## Proteome of the rat spinal dorsal horn after sham nerve surgery (1 to 282 of 1693)

Dorsal horn tissue was taken from the spinal cords of adult rats that had sham surgery. These animals are the uninjured controls in a study of neuropathic pain caused by nerve injury, which asked how prior exercise protects against that pain. The dorsal horn receives sensory input from peripheral nerves and is where pain signals are first processed in the spinal cord.

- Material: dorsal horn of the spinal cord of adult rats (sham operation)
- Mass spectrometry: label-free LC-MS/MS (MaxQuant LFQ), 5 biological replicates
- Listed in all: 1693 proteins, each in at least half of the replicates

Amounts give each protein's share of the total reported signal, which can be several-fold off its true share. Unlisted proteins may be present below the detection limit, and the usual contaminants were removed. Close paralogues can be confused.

{"symbol": "Mbp", "protein": "Myelin basic protein", "share (ppm)": 62000}
{"symbol": "Plp1", "protein": "Myelin proteolipid protein", "share (ppm)": 57000}
{"symbol": "Gapdh", "protein": "Glyceraldehyde-3-phosphate dehydrogenase", "share (ppm)": 48000}
{"symbol": "Tubb4b", "protein": "Tubulin beta-4B chain", "share (ppm)": 27000}
{"symbol": "Tuba1b", "protein": "Tubulin alpha-1B chain", "share (ppm)": 26000}
{"symbol": "Atp5f1b", "protein": "ATP synthase F(1) complex catalytic subunit beta, mitochondrial", "share (ppm)": 18000}
{"symbol": "Ckb", "protein": "Creatine kinase B-type", "share (ppm)": 17000}
{"symbol": "Cnp", "protein": "2',3'-cyclic-nucleotide 3'-phosphodiesterase", "share (ppm)": 15000}
{"symbol": "Nefl", "protein": "Neurofilament light polypeptide", "share (ppm)": 13000}
{"symbol": "Eno2", "protein": "Gamma-enolase", "share (ppm)": 12000}
{"symbol": "Actg1", "protein": "Actin, cytoplasmic 2", "share (ppm)": 12000}
{"symbol": "Atp1a2", "protein": "Sodium/potassium-transporting ATPase subunit alpha-2", "share (ppm)": 12000}
{"symbol": "Tubb3", "protein": "Tubulin beta-3 chain", "share (ppm)": 12000}
{"symbol": "Nefm", "protein": "Neurofilament medium polypeptide", "share (ppm)": 11000}
{"symbol": "Ywhae", "protein": "14-3-3 protein epsilon", "share (ppm)": 11000}
{"symbol": "Eno1", "protein": "Alpha-enolase", "share (ppm)": 10000}
{"symbol": "Hist1h2bl", "protein": "Histone H2B type 1", "share (ppm)": 10000}
{"symbol": "Aco2", "protein": "Aconitate hydratase, mitochondrial", "share (ppm)": 9500}
{"symbol": "Mdh2", "protein": "Malate dehydrogenase, mitochondrial", "share (ppm)": 9400}
{"symbol": "Atp5f1a", "protein": "ATP synthase F(1) complex subunit alpha, mitochondrial", "share (ppm)": 9100}
{"symbol": "Ywhaz", "protein": "14-3-3 protein zeta/delta", "share (ppm)": 8800}
{"symbol": "Atp1a3", "protein": "Sodium/potassium-transporting ATPase subunit alpha-3", "share (ppm)": 8100}
{"symbol": "Ywhag", "protein": "14-3-3 protein gamma", "share (ppm)": 7600}
{"symbol": "Tubb2b", "protein": "Tubulin beta-2B chain", "share (ppm)": 7500}
{"symbol": "Pfkm", "protein": "ATP-dependent 6-phosphofructokinase, muscle type", "share (ppm)": 7000}
{"symbol": "Stxbp1", "protein": "Syntaxin-binding protein 1", "share (ppm)": 6700}
{"symbol": "Cs", "protein": "Citrate synthase, mitochondrial", "share (ppm)": 6500}
{"symbol": "Tubb4a", "protein": "", "share (ppm)": 6200}
{"symbol": "Glul", "protein": "Glutamine synthetase", "share (ppm)": 6100}
{"symbol": "Nsf", "protein": "Vesicle-fusing ATPase", "share (ppm)": 5500}
{"symbol": "Tuba1a/Tuba3a", "protein": "Tubulin alpha-1A chain", "share (ppm)": 5300}
{"symbol": "Sptan1", "protein": "Spectrin alpha chain, non-erythrocytic 1", "share (ppm)": 5100}
{"symbol": "S100b", "protein": "Protein S100-B", "share (ppm)": 5000}
{"symbol": "Dpysl2", "protein": "Dihydropyrimidinase-related protein 2", "share (ppm)": 4800}
{"symbol": "Hspa8", "protein": "Heat shock cognate 71 kDa protein", "share (ppm)": 4700}
{"symbol": "Pkm", "protein": "Pyruvate kinase PKM", "share (ppm)": 4600}
{"symbol": "Actbl2", "protein": "Actin, beta-like 2", "share (ppm)": 4600}
{"symbol": "Atp5f1d", "protein": "ATP synthase F(1) complex subunit delta, mitochondrial", "share (ppm)": 4500}
{"symbol": "Glud1", "protein": "Glutamate dehydrogenase 1, mitochondrial", "share (ppm)": 4500}
{"symbol": "Calm3/Calm2/Calm1", "protein": "Calmodulin-3", "share (ppm)": 4500}
{"symbol": "Slc25a4", "protein": "ADP/ATP translocase 1", "share (ppm)": 4500}
{"symbol": "Gdi1", "protein": "Rab GDP dissociation inhibitor alpha", "share (ppm)": 4400}
{"symbol": "Uqcrc1", "protein": "Cytochrome b-c1 complex subunit 1, mitochondrial", "share (ppm)": 3900}
{"symbol": "Gnb2", "protein": "Guanine nucleotide-binding protein G(I)/G(S)/G(T) subunit beta-2", "share (ppm)": 3800}
{"symbol": "Aldoc", "protein": "Fructose-bisphosphate aldolase C", "share (ppm)": 3800}
{"symbol": "Abat", "protein": "4-aminobutyrate aminotransferase, mitochondrial", "share (ppm)": 3800}
{"symbol": "Nefh", "protein": "Neurofilament heavy polypeptide", "share (ppm)": 3800}
{"symbol": "Slc1a2", "protein": "Excitatory amino acid transporter 2", "share (ppm)": 3700}
{"symbol": "Ina", "protein": "Alpha-internexin", "share (ppm)": 3600}
{"symbol": "Ywhaq", "protein": "14-3-3 protein theta", "share (ppm)": 3600}
{"symbol": "Ldhb", "protein": "L-lactate dehydrogenase B chain", "share (ppm)": 3500}
{"symbol": "COX2", "protein": "Cytochrome c oxidase subunit 2", "share (ppm)": 3500}
{"symbol": "Atp1b1", "protein": "Sodium/potassium-transporting ATPase subunit beta-1", "share (ppm)": 3200}
{"symbol": "Mdh1", "protein": "Malate dehydrogenase, cytoplasmic", "share (ppm)": 3200}
{"symbol": "Syp", "protein": "Synaptophysin", "share (ppm)": 3200}
{"symbol": "Ckmt1", "protein": "Creatine kinase U-type, mitochondrial", "share (ppm)": 3100}
{"symbol": "Tuba4a", "protein": "Tubulin alpha-4A chain", "share (ppm)": 3000}
{"symbol": "Gnao1", "protein": "Guanine nucleotide-binding protein G(o) subunit alpha", "share (ppm)": 3000}
{"symbol": "Tpi1", "protein": "Triosephosphate isomerase", "share (ppm)": 2900}
{"symbol": "Pebp1", "protein": "Phosphatidylethanolamine-binding protein 1", "share (ppm)": 2700}
{"symbol": "Got2", "protein": "Aspartate aminotransferase, mitochondrial", "share (ppm)": 2700}
{"symbol": "Atp6v1b2", "protein": "V-type proton ATPase subunit B, brain isoform", "share (ppm)": 2700}
{"symbol": "Actc1", "protein": "Actin, alpha cardiac muscle 1", "share (ppm)": 2600}
{"symbol": "Uchl1", "protein": "Ubiquitin carboxyl-terminal hydrolase isozyme L1", "share (ppm)": 2600}
{"symbol": "Ppia", "protein": "Peptidyl-prolyl cis-trans isomerase A", "share (ppm)": 2600}
{"symbol": "Eef1a2", "protein": "Elongation factor 1-alpha 2", "share (ppm)": 2500}
{"symbol": "Pgam1", "protein": "Phosphoglycerate mutase 1", "share (ppm)": 2500}
{"symbol": "Atp5po", "protein": "ATP synthase peripheral stalk subunit OSCP, mitochondrial", "share (ppm)": 2500}
{"symbol": "Gpi", "protein": "Glucose-6-phosphate isomerase", "share (ppm)": 2400}
{"symbol": "Hspd1", "protein": "60 kDa heat shock protein, mitochondrial", "share (ppm)": 2400}
{"symbol": "Vsnl1", "protein": "Visinin-like protein 1", "share (ppm)": 2400}
{"symbol": "Pgk1", "protein": "Phosphoglycerate kinase 1", "share (ppm)": 2400}
{"symbol": "Gfap", "protein": "Glial fibrillary acidic protein", "share (ppm)": 2400}
{"symbol": "Tppp", "protein": "Tubulin polymerization-promoting protein", "share (ppm)": 2300}
{"symbol": "Atp5pd", "protein": "ATP synthase peripheral stalk subunit d, mitochondrial", "share (ppm)": 2300}
{"symbol": "Mag", "protein": "Myelin-associated glycoprotein", "share (ppm)": 2300}
{"symbol": "Dnm1", "protein": "Dynamin-1", "share (ppm)": 2200}
{"symbol": "Cfl1", "protein": "Cofilin-1", "share (ppm)": 2200}
{"symbol": "Dld", "protein": "Dihydrolipoyl dehydrogenase, mitochondrial", "share (ppm)": 2200}
{"symbol": "Cox5a", "protein": "Cytochrome c oxidase subunit 5A, mitochondrial", "share (ppm)": 2100}
{"symbol": "Cd9", "protein": "CD9 antigen", "share (ppm)": 2100}
{"symbol": "Cox6b1", "protein": "Cytochrome c oxidase subunit 6B1", "share (ppm)": 2100}
{"symbol": "Atp6v1a", "protein": "V-type proton ATPase catalytic subunit A", "share (ppm)": 2100}
{"symbol": "Hk1", "protein": "Hexokinase-1", "share (ppm)": 2100}
{"symbol": "Aldoa", "protein": "Fructose-bisphosphate aldolase A", "share (ppm)": 2000}
{"symbol": "Sncb", "protein": "Beta-synuclein", "share (ppm)": 2000}
{"symbol": "LOC685596", "protein": "Cytochrome b-c1 complex subunit 7", "share (ppm)": 2000}
{"symbol": "Vdac1", "protein": "Non-selective voltage-gated ion channel VDAC1", "share (ppm)": 2000}
{"symbol": "Pdhb", "protein": "Pyruvate dehydrogenase E1 component subunit beta, mitochondrial", "share (ppm)": 2000}
{"symbol": "Tubb5", "protein": "Tubulin beta-5 chain", "share (ppm)": 1900}
{"symbol": "Prdx2", "protein": "Peroxiredoxin-2", "share (ppm)": 1900}
{"symbol": "Sdha", "protein": "Succinate dehydrogenase [ubiquinone] flavoprotein subunit, mitochondrial", "share (ppm)": 1800}
{"symbol": "Ndrg2", "protein": "Protein NDRG2", "share (ppm)": 1800}
{"symbol": "Cltc", "protein": "Clathrin heavy chain 1", "share (ppm)": 1800}
{"symbol": "Eef1a1", "protein": "Elongation factor 1-alpha 1", "share (ppm)": 1800}
{"symbol": "Tnr", "protein": "Tenascin-R", "share (ppm)": 1800}
{"symbol": "Tkt", "protein": "Transketolase", "share (ppm)": 1800}
{"symbol": "Rab6a", "protein": "Ras-related protein Rab-6A", "share (ppm)": 1800}
{"symbol": "Camk2b", "protein": "Calcium/calmodulin-dependent protein kinase type II subunit beta", "share (ppm)": 1800}
{"symbol": "Dbi", "protein": "Acyl-CoA-binding protein", "share (ppm)": 1800}
{"symbol": "Vcp", "protein": "Transitional endoplasmic reticulum ATPase", "share (ppm)": 1700}
{"symbol": "Mog", "protein": "Myelin-oligodendrocyte glycoprotein", "share (ppm)": 1700}
{"symbol": "Got1", "protein": "Aspartate aminotransferase, cytoplasmic", "share (ppm)": 1700}
{"symbol": "Gnb1", "protein": "Guanine nucleotide-binding protein G(I)/G(S)/G(T) subunit beta-1", "share (ppm)": 1700}
{"symbol": "Hsp90aa1", "protein": "Heat shock protein HSP 90-alpha", "share (ppm)": 1700}
{"symbol": "Ndufv1", "protein": "NADH dehydrogenase [ubiquinone] flavoprotein 1, mitochondrial", "share (ppm)": 1700}
{"symbol": "Atp6v1e1", "protein": "V-type proton ATPase subunit E 1", "share (ppm)": 1700}
{"symbol": "Syn1", "protein": "Synapsin-1", "share (ppm)": 1600}
{"symbol": "Idh3B", "protein": "Isocitrate dehydrogenase [NAD] subunit beta, mitochondrial", "share (ppm)": 1600}
{"symbol": "Fkbp1a", "protein": "Peptidyl-prolyl cis-trans isomerase FKBP1A", "share (ppm)": 1600}
{"symbol": "Idh3a", "protein": "Isocitrate dehydrogenase [NAD] subunit alpha, mitochondrial", "share (ppm)": 1600}
{"symbol": "Rab10", "protein": "Ras-related protein Rab-10", "share (ppm)": 1600}
{"symbol": "Cntn1", "protein": "Contactin-1", "share (ppm)": 1600}
{"symbol": "A0A0G2K1L8", "protein": "", "share (ppm)": 1500}
{"symbol": "Calb2", "protein": "Calretinin", "share (ppm)": 1500}
{"symbol": "Sod2", "protein": "Superoxide dismutase [Mn], mitochondrial", "share (ppm)": 1500}
{"symbol": "Cend1", "protein": "Cell cycle exit and neuronal differentiation protein 1", "share (ppm)": 1500}
{"symbol": "Prdx6", "protein": "Peroxiredoxin-6", "share (ppm)": 1500}
{"symbol": "Slc4a4", "protein": "Electrogenic sodium bicarbonate cotransporter 1", "share (ppm)": 1500}
{"symbol": "Uqcrfs1", "protein": "Cytochrome b-c1 complex subunit Rieske, mitochondrial", "share (ppm)": 1500}
{"symbol": "Tmsb4x", "protein": "Thymosin beta-4", "share (ppm)": 1400}
{"symbol": "Map6", "protein": "Microtubule-associated protein 6", "share (ppm)": 1400}
{"symbol": "Tubb2a", "protein": "Tubulin beta-2A chain", "share (ppm)": 1400}
{"symbol": "Gstp1", "protein": "Glutathione S-transferase P", "share (ppm)": 1400}
{"symbol": "Uqcrh", "protein": "Cytochrome b-c1 complex subunit 6, mitochondrial", "share (ppm)": 1400}
{"symbol": "Ywhab", "protein": "14-3-3 protein beta/alpha", "share (ppm)": 1400}
{"symbol": "Ndufv2", "protein": "NADH dehydrogenase [ubiquinone] flavoprotein 2, mitochondrial", "share (ppm)": 1400}
{"symbol": "Slc25a3", "protein": "Solute carrier family 25 member 3", "share (ppm)": 1400}
{"symbol": "Thy1", "protein": "Thy-1 membrane glycoprotein", "share (ppm)": 1400}
{"symbol": "Ndufa9", "protein": "NADH dehydrogenase [ubiquinone] 1 alpha subcomplex subunit 9, mitochondrial", "share (ppm)": 1300}
{"symbol": "Ncam1", "protein": "Neural cell adhesion molecule 1", "share (ppm)": 1300}
{"symbol": "H2ac18", "protein": "Histone H2A type 2-A", "share (ppm)": 1300}
{"symbol": "Phb1", "protein": "Prohibitin 1", "share (ppm)": 1300}
{"symbol": "Cd81", "protein": "CD81 antigen", "share (ppm)": 1300}
{"symbol": "Slc25a5", "protein": "ADP/ATP translocase 2", "share (ppm)": 1300}
{"symbol": "Hspe1", "protein": "10 kDa heat shock protein, mitochondrial", "share (ppm)": 1300}
{"symbol": "Camk2g", "protein": "Calcium/calmodulin-dependent protein kinase type II subunit gamma", "share (ppm)": 1300}
{"symbol": "Atp1a1", "protein": "Sodium/potassium-transporting ATPase subunit alpha-1", "share (ppm)": 1300}
{"symbol": "Atp6v1h", "protein": "V-type proton ATPase subunit H", "share (ppm)": 1200}
{"symbol": "Acat1", "protein": "Acetyl-CoA acetyltransferase, mitochondrial", "share (ppm)": 1200}
{"symbol": "Atp1b2", "protein": "Sodium/potassium-transporting ATPase subunit beta-2", "share (ppm)": 1200}
{"symbol": "Hnrnpk", "protein": "Heterogeneous nuclear ribonucleoprotein K", "share (ppm)": 1200}
{"symbol": "Ndufs8", "protein": "NADH dehydrogenase [ubiquinone] iron-sulfur protein 8, mitochondrial", "share (ppm)": 1200}
{"symbol": "Slc1a3", "protein": "Excitatory amino acid transporter 1", "share (ppm)": 1200}
{"symbol": "Uqcrc2", "protein": "Cytochrome b-c1 complex subunit 2, mitochondrial", "share (ppm)": 1200}
{"symbol": "Dlat", "protein": "Dihydrolipoyllysine-residue acetyltransferase component of pyruvate dehydrogenase complex, mitochondrial", "share (ppm)": 1200}
{"symbol": "Park7", "protein": "Parkinson disease protein 7 homolog", "share (ppm)": 1200}
{"symbol": "Anxa6", "protein": "Annexin A6", "share (ppm)": 1200}
{"symbol": "Syn2", "protein": "Synapsin-2", "share (ppm)": 1200}
{"symbol": "Cycs", "protein": "Cytochrome c, somatic", "share (ppm)": 1100}
{"symbol": "Epb41l3", "protein": "Erythrocyte membrane protein band 4.1-like 3", "share (ppm)": 1100}
{"symbol": "Napb", "protein": "Beta-soluble NSF attachment protein", "share (ppm)": 1100}
{"symbol": "Stx1b", "protein": "Syntaxin-1B", "share (ppm)": 1100}
{"symbol": "Hadha", "protein": "Trifunctional enzyme subunit alpha, mitochondrial", "share (ppm)": 1100}
{"symbol": "Myl6", "protein": "Myosin light polypeptide 6", "share (ppm)": 1100}
{"symbol": "Vdac2", "protein": "Non-selective voltage-gated ion channel VDAC2", "share (ppm)": 1100}
{"symbol": "Atp6v0a1", "protein": "V-type proton ATPase 116 kDa subunit a 1", "share (ppm)": 1100}
{"symbol": "Pygb", "protein": "Alpha-1,4 glucan phosphorylase", "share (ppm)": 1100}
{"symbol": "Actr1b", "protein": "Beta-centractin", "share (ppm)": 1000}
{"symbol": "Pcbp2", "protein": "Poly(rC) binding protein 2", "share (ppm)": 1000}
{"symbol": "Psap", "protein": "Prosaposin", "share (ppm)": 1000}
{"symbol": "Acat2", "protein": "Acetyl-CoA acetyltransferase, cytosolic", "share (ppm)": 1000}
{"symbol": "Prdx5", "protein": "Peroxiredoxin-5, mitochondrial", "share (ppm)": 1000}
{"symbol": "Slc25a12", "protein": "Electrogenic aspartate/glutamate antiporter SLC25A12, mitochondrial", "share (ppm)": 990}
{"symbol": "Qdpr", "protein": "Dihydropteridine reductase", "share (ppm)": 970}
{"symbol": "Ndufb10", "protein": "NADH dehydrogenase [ubiquinone] 1 beta subcomplex subunit 10", "share (ppm)": 950}
{"symbol": "Ndufa4", "protein": "", "share (ppm)": 950}
{"symbol": "Ak1", "protein": "Adenylate kinase isoenzyme 1", "share (ppm)": 940}
{"symbol": "Anxa5", "protein": "Annexin A5", "share (ppm)": 940}
{"symbol": "Atp5mf", "protein": "ATP synthase F(0) complex subunit f, mitochondrial", "share (ppm)": 930}
{"symbol": "Atp2b2", "protein": "Calcium-transporting ATPase", "share (ppm)": 930}
{"symbol": "Hbb", "protein": "Hemoglobin subunit beta-1", "share (ppm)": 930}
{"symbol": "Pdha1", "protein": "Pyruvate dehydrogenase E1 component subunit alpha, somatic form, mitochondrial", "share (ppm)": 920}
{"symbol": "Bin1", "protein": "Myc box-dependent-interacting protein 1", "share (ppm)": 920}
{"symbol": "Gstm1", "protein": "Glutathione S-transferase Mu 1", "share (ppm)": 880}
{"symbol": "Mif", "protein": "Macrophage migration inhibitory factor", "share (ppm)": 880}
{"symbol": "Cox6c2", "protein": "Cytochrome c oxidase subunit 6C-2", "share (ppm)": 880}
{"symbol": "Fh", "protein": "Fumarate hydratase, mitochondrial", "share (ppm)": 870}
{"symbol": "Map1b", "protein": "Microtubule-associated protein 1B", "share (ppm)": 870}
{"symbol": "Nme1", "protein": "Nucleoside diphosphate kinase A", "share (ppm)": 860}
{"symbol": "Ermn", "protein": "Ermin", "share (ppm)": 860}
{"symbol": "Dynll2", "protein": "Dynein light chain 2, cytoplasmic", "share (ppm)": 860}
{"symbol": "Hsp90ab1", "protein": "Heat shock protein HSP 90-beta", "share (ppm)": 860}
{"symbol": "Slc6a11", "protein": "Sodium- and chloride-dependent GABA transporter 3", "share (ppm)": 850}
{"symbol": "Sirt2", "protein": "NAD-dependent protein deacetylase sirtuin-2", "share (ppm)": 830}
{"symbol": "Etfa", "protein": "Electron transfer flavoprotein subunit alpha, mitochondrial", "share (ppm)": 820}
{"symbol": "Cct7", "protein": "T-complex protein 1 subunit eta", "share (ppm)": 820}
{"symbol": "Glo1", "protein": "Lactoylglutathione lyase", "share (ppm)": 810}
{"symbol": "Pfkp", "protein": "ATP-dependent 6-phosphofructokinase, platelet type", "share (ppm)": 810}
{"symbol": "Ndufs1", "protein": "NADH-ubiquinone oxidoreductase 75 kDa subunit, mitochondrial", "share (ppm)": 810}
{"symbol": "Ap1b1", "protein": "AP-1 complex subunit beta-1", "share (ppm)": 800}
{"symbol": "Snap91", "protein": "Synaptosome associated protein 91", "share (ppm)": 800}
{"symbol": "Snap25", "protein": "Synaptosomal-associated protein 25", "share (ppm)": 790}
{"symbol": "Idh3g", "protein": "Isocitrate dehydrogenase [NAD] subunit gamma 1, mitochondrial", "share (ppm)": 790}
{"symbol": "Ppp3ca", "protein": "Protein phosphatase 3 catalytic subunit alpha", "share (ppm)": 780}
{"symbol": "Cdc42", "protein": "Cell division control protein 42 homolog", "share (ppm)": 770}
{"symbol": "Atp6v1g2", "protein": "V-type proton ATPase subunit G", "share (ppm)": 770}
{"symbol": "Hapln4", "protein": "Hyaluronan and proteoglycan link protein 4", "share (ppm)": 770}
{"symbol": "Pcmt1", "protein": "Protein-L-isoaspartate(D-aspartate) O-methyltransferase", "share (ppm)": 770}
{"symbol": "Cox5b", "protein": "Cytochrome c oxidase subunit 5B, mitochondrial", "share (ppm)": 760}
{"symbol": "Rab3a", "protein": "Ras-related protein Rab-3A", "share (ppm)": 750}
{"symbol": "Cox4i1", "protein": "Cytochrome c oxidase subunit 4 isoform 1, mitochondrial", "share (ppm)": 750}
{"symbol": "Map1a", "protein": "Microtubule-associated protein 1A", "share (ppm)": 740}
{"symbol": "Ndufa10", "protein": "NADH dehydrogenase [ubiquinone] 1 alpha subcomplex subunit 10, mitochondrial", "share (ppm)": 740}
{"symbol": "Atp5f1c", "protein": "ATP synthase F(1) complex subunit gamma, mitochondrial", "share (ppm)": 740}
{"symbol": "Eef2", "protein": "Elongation factor 2", "share (ppm)": 730}
{"symbol": "Ola1", "protein": "Obg-like ATPase 1", "share (ppm)": 730}
{"symbol": "Syt2", "protein": "Synaptotagmin-2", "share (ppm)": 730}
{"symbol": "Tufm", "protein": "Elongation factor Tu, mitochondrial", "share (ppm)": 720}
{"symbol": "Omg", "protein": "Oligodendrocyte-myelin glycoprotein", "share (ppm)": 720}
{"symbol": "Septin7", "protein": "Septin-7", "share (ppm)": 720}
{"symbol": "Sptbn1", "protein": "Spectrin beta chain", "share (ppm)": 720}
{"symbol": "Camk2a", "protein": "Calcium/calmodulin-dependent protein kinase type II subunit alpha", "share (ppm)": 720}
{"symbol": "Ogdh", "protein": "2-oxoglutarate dehydrogenase complex component E1", "share (ppm)": 710}
{"symbol": "Cndp2", "protein": "Cytosolic non-specific dipeptidase", "share (ppm)": 710}
{"symbol": "Tppp3", "protein": "Tubulin polymerization-promoting protein family member 3", "share (ppm)": 690}
{"symbol": "Dync1h1", "protein": "Cytoplasmic dynein 1 heavy chain 1", "share (ppm)": 680}
{"symbol": "Bcat1", "protein": "Branched-chain-amino-acid aminotransferase, cytosolic", "share (ppm)": 680}
{"symbol": "Vamp2", "protein": "Vesicle-associated membrane protein 2", "share (ppm)": 680}
{"symbol": "Cct2", "protein": "T-complex protein 1 subunit beta", "share (ppm)": 670}
{"symbol": "Phb2", "protein": "Prohibitin-2", "share (ppm)": 670}
{"symbol": "Cyc1", "protein": "Cytochrome c-1", "share (ppm)": 670}
{"symbol": "Skp1", "protein": "S-phase kinase-associated protein 1", "share (ppm)": 660}
{"symbol": "Tst", "protein": "Thiosulfate sulfurtransferase", "share (ppm)": 650}
{"symbol": "Ndufa5", "protein": "NADH dehydrogenase [ubiquinone] 1 alpha subcomplex subunit 5", "share (ppm)": 650}
{"symbol": "Ap2a2", "protein": "AP-2 complex subunit alpha-2", "share (ppm)": 640}
{"symbol": "Pfn2", "protein": "Profilin-2", "share (ppm)": 630}
{"symbol": "Map2", "protein": "Microtubule-associated protein", "share (ppm)": 630}
{"symbol": "Tagln3", "protein": "Transgelin-3", "share (ppm)": 630}
{"symbol": "Ppp2r1a", "protein": "Protein phosphatase 2 scaffold subunit A alpha", "share (ppm)": 630}
{"symbol": "Pacsin1", "protein": "Protein kinase C and casein kinase substrate in neurons protein 1", "share (ppm)": 620}
{"symbol": "Rap1b", "protein": "Ras-related protein Rap-1b", "share (ppm)": 620}
{"symbol": "Pc", "protein": "Pyruvate carboxylase, mitochondrial", "share (ppm)": 620}
{"symbol": "Pdxk", "protein": "Pyridoxal kinase", "share (ppm)": 610}
{"symbol": "Nme2", "protein": "Nucleoside diphosphate kinase B", "share (ppm)": 600}
{"symbol": "Ap2a1", "protein": "AP-2 complex subunit alpha", "share (ppm)": 600}
{"symbol": "Penk", "protein": "Proenkephalin-A", "share (ppm)": 600}
{"symbol": "GLTP", "protein": "Glycolipid transfer protein", "share (ppm)": 590}
{"symbol": "Eif4a2", "protein": "Eukaryotic initiation factor 4A-II", "share (ppm)": 590}
{"symbol": "Fasn", "protein": "Fatty acid synthase", "share (ppm)": 580}
{"symbol": "Atp2a2", "protein": "Sarcoplasmic/endoplasmic reticulum calcium ATPase 2", "share (ppm)": 580}
{"symbol": "Immt", "protein": "MICOS complex subunit Mic60", "share (ppm)": 580}
{"symbol": "Tf", "protein": "Serotransferrin", "share (ppm)": 560}
{"symbol": "Arf1/Arf3/Arf2", "protein": "ADP-ribosylation factor 1", "share (ppm)": 560}
{"symbol": "Npepps", "protein": "Aminopeptidase", "share (ppm)": 560}
{"symbol": "Dlst", "protein": "Dihydrolipoyllysine-residue succinyltransferase component of 2-oxoglutarate dehydrogenase complex, mitochondrial", "share (ppm)": 550}
{"symbol": "Arhgdia", "protein": "Rho GDP-dissociation inhibitor 1", "share (ppm)": 550}
{"symbol": "Hba1", "protein": "Hemoglobin subunit alpha-1/2", "share (ppm)": 550}
{"symbol": "Cct5", "protein": "T-complex protein 1 subunit epsilon", "share (ppm)": 550}
{"symbol": "Prdx1", "protein": "Peroxiredoxin-1", "share (ppm)": 550}
{"symbol": "Sucla2", "protein": "Succinyl-CoA ligase subunit beta", "share (ppm)": 540}
{"symbol": "Ywhah", "protein": "14-3-3 protein eta", "share (ppm)": 540}
{"symbol": "Atp5pb", "protein": "ATP synthase peripheral stalk subunit b, mitochondrial", "share (ppm)": 540}
{"symbol": "Mtpn", "protein": "Myotrophin", "share (ppm)": 540}
{"symbol": "Pdia3", "protein": "Protein disulfide-isomerase A3", "share (ppm)": 530}
{"symbol": "Fabp5", "protein": "Fatty acid-binding protein 5", "share (ppm)": 530}
{"symbol": "Plec", "protein": "Plectin", "share (ppm)": 530}
{"symbol": "Hnrnpa2b1", "protein": "Heterogeneous nuclear ribonucleoproteins A2/B1", "share (ppm)": 530}
{"symbol": "Ppid", "protein": "Peptidyl-prolyl cis-trans isomerase D", "share (ppm)": 530}
{"symbol": "Dpysl5", "protein": "Dihydropyrimidinase-related protein 5", "share (ppm)": 520}
{"symbol": "Tln2", "protein": "Talin 2", "share (ppm)": 520}
{"symbol": "Ddt", "protein": "D-dopachrome decarboxylase", "share (ppm)": 520}
{"symbol": "Lsamp", "protein": "Limbic system-associated membrane protein", "share (ppm)": 520}
{"symbol": "Pafah1b2", "protein": "Platelet-activating factor acetylhydrolase IB subunit alpha2", "share (ppm)": 520}
{"symbol": "Sh3gl2", "protein": "Endophilin-A1", "share (ppm)": 520}
{"symbol": "Hspa9", "protein": "Stress-70 protein, mitochondrial", "share (ppm)": 520}
{"symbol": "Matr3", "protein": "Matrin-3", "share (ppm)": 520}
{"symbol": "Ndufs3", "protein": "NADH dehydrogenase [ubiquinone] iron-sulfur protein 3, mitochondrial", "share (ppm)": 520}
{"symbol": "Atp5pf", "protein": "ATP synthase peripheral stalk subunit F6, mitochondrial", "share (ppm)": 510}
{"symbol": "Cox6a1", "protein": "Cytochrome c oxidase subunit 6A1, mitochondrial", "share (ppm)": 510}
{"symbol": "Rps7", "protein": "Small ribosomal subunit protein eS7", "share (ppm)": 510}
{"symbol": "Sdhb", "protein": "Succinate dehydrogenase [ubiquinone] iron-sulfur subunit, mitochondrial", "share (ppm)": 500}
{"symbol": "Oxct1", "protein": "Succinyl-CoA:3-ketoacid coenzyme A transferase 1, mitochondrial", "share (ppm)": 500}
{"symbol": "Rtn3", "protein": "Reticulon-3", "share (ppm)": 490}
{"symbol": "Dstn", "protein": "Destrin", "share (ppm)": 490}
{"symbol": "Ndufa7", "protein": "NADH dehydrogenase [ubiquinone] 1 alpha subcomplex subunit 7", "share (ppm)": 490}
{"symbol": "Pura", "protein": "Transcriptional activator protein Pur-alpha", "share (ppm)": 490}
{"symbol": "Sod1", "protein": "Superoxide dismutase [Cu-Zn]", "share (ppm)": 490}
{"symbol": "Gpd1", "protein": "Glycerol-3-phosphate dehydrogenase [NAD(+)], cytoplasmic", "share (ppm)": 490}
{"symbol": "Ahcyl1", "protein": "S-adenosylhomocysteine hydrolase-like protein 1", "share (ppm)": 480}
{"symbol": "Rps27a/Uba52/Ubb/…", "protein": "Ubiquitin-ribosomal protein eS31 fusion protein", "share (ppm)": 480}
{"symbol": "Pfn1", "protein": "Profilin-1", "share (ppm)": 470}

Myelin basic protein and myelin proteolipid protein rank at the top, with CNPase in the top ten, which reflects myelinated white matter taken along with the grey matter of the dorsal horn. Neurofilament light, medium and heavy chains and alpha-internexin mark axons. Glutamine synthetase, S100-B and the glutamate transporter EAAT2 mark astrocytes. Values are each protein's share of the total intensity, not absolute amounts.